# LOC100192879 26S proteasome non-ATPase regulatory subunit 8, Zea mays

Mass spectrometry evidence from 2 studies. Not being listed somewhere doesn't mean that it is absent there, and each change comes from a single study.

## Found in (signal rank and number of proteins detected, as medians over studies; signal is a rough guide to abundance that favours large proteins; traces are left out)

- leaf — #690 of 1500 (1 study)
- root — #800 of 1200 (1 study)

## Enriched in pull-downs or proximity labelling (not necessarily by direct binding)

- BAM1D-TurboID pull-down vs LTI6A-TurboID control pull-down — streptavidin pull-downs from shoot apices of maize plants treated with biotin — quantified only in BAM1D-Turbo (n=3)